## V5HYY4, Adenylosuccinate lyase in Ixodes ricinus

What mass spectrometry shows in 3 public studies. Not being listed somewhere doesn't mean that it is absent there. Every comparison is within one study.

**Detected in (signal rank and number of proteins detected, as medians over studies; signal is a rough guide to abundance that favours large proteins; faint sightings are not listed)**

- midgut: no. 250 of 820 (3 studies, 190 to 280)

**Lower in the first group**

- 3 days of feeding vs unfed — midgut of adult female Ixodes ricinus ticks — 2.2× (n=3)
- 6 days after detachment vs unfed — midgut of adult female Ixodes ricinus ticks — 3.8× (n=3)